**F-actin-capping protein subunit alpha-2 (CAPZA2) in Sus scrofa**

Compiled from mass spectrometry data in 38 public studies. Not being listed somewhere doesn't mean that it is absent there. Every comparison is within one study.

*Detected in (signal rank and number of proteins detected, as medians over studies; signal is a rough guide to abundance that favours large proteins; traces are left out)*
- fermented sausage (Sus scrofa with Lactococcus lactis) [rank 50 of 1900 (1 study)]
- peripheral blood mononuclear cells [rank 150 of 2800 (1 study)]
- skeletal muscle [rank 140 of 1900 (2 studies, 100 to 170)]
- pituitary gland [rank 290 of 6400 (1 study)]
- longissimus dorsi muscle [rank 260 of 5100 (1 study)]
- glomerulus [rank 160 of 1400 (1 study)]
- artery [rank 210 of 2100 (1 study)]
- monocyte-derived macrophages [rank 64 of 170 (1 study)]
- monocyte-derived macrophages (Sus scrofa with Suid alphaherpesvirus 1) [rank 74 of 200 (1 study)]
- lung [rank 350 of 4200 (2 studies, 300 to 390)]
- kidney [rank 310 of 3300 (1 study)]
- lung [rank 380 of 4600 (1 study)]
- right ventricle [rank 480 of 5000 (1 study)]
- heart [rank 330 of 2400 (1 study)]
- monocyte-derived macrophages (Sus scrofa with African swine fever virus) [rank 110 of 270 (1 study)]
- left ventricle [rank 490 of 5000 (1 study)]
- right atrium [rank 540 of 5200 (1 study)]
- vocal fold [rank 300 of 1600 (1 study)]
- left atrium [rank 550 of 5200 (1 study)]
- caudate nucleus [rank 590 of 5100 (1 study)]
- cerebral cortex [rank 570 of 4600 (1 study)]
- lung upper lobe [rank 490 of 2900 (1 study)]
- lung lower lobe [rank 520 of 3200 (1 study)]
- small intestine submucosa [rank 340 of 1300 (1 study)]
- heart left ventricle [rank 470 of 2400 (2 studies, 420 to 520)]
- airway leukocytes [rank 480 of 2400 (1 study)]
- skeletal muscle [rank 290 of 780 (1 study)]
- pancreatic ductal organoids [rank 940 of 8300 (1 study)]
- stomach fundus [rank 520 of 2400 (1 study)]
- endometrium [rank 770 of 5100 (1 study)]
- stomach pylorus [rank 610 of 3000 (1 study)]
- IPEC-J2 cells [rank 510 of 2000 (1 study)]
- ileum [rank 650 of 3300 (1 study)]
- distal colon [rank 650 of 3200 (1 study)]
- pancreas [rank 950 of 6500 (2 studies, 660 to 1200)]
- jejunum [rank 430 of 1300 (1 study)]
- jejunum (Sus scrofa domesticus with Porcine epidemic diarrhea virus) [rank 420 of 1300 (1 study)]
- retina [rank 300 of 630 (2 studies, 270 to 330)]
- heart [rank 460 of 1400 (1 study)]
- breast [rank 630 of 2200 (1 study)]
- jejunum [rank 810 of 3500 (1 study)]
- cecum [rank 840 of 3500 (1 study)]
- WSL cells [rank 840 of 3300 (2 studies, 330 to 1300)]
- duodenum [rank 960 of 3500 (1 study)]
- liver [rank 1000 of 3700 (2 studies, 940 to 1100)]
- proximal colon [rank 1100 of 3500 (1 study)]
- anterior pituitary cells [rank 1600 of 6400 (1 study)]
- IPEC-J2 cells (Sus scrofa with Salmonella enterica) [rank 930 of 2100 (1 study)]
- granulosa cells [rank 1600 of 3700 (2 studies, 1200 to 2000)]

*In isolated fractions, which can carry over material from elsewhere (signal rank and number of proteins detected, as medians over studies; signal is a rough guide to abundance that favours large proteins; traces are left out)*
- kidney, cytosol [rank 230 of 1600 (1 study)]
- artery, decellularized extracellular matrix [rank 330 of 2400 (1 study)]

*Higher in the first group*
- 6 months vs 0 months old, large-body Lijiang pigs — longissimus dorsi muscle of large-body Lijiang pigs — 3.7x (n=3)
- 6 months vs 0 months old, small-body Lijiang pigs — longissimus dorsi muscle of small-body Lijiang pigs — 3.4x (n=3)

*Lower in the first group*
- Duchenne muscular dystrophy model (DMD exon 52 deletion) vs wild type — skeletal muscle (tibialis cranialis) of 3.5-month-old pigs — 2x (n=3)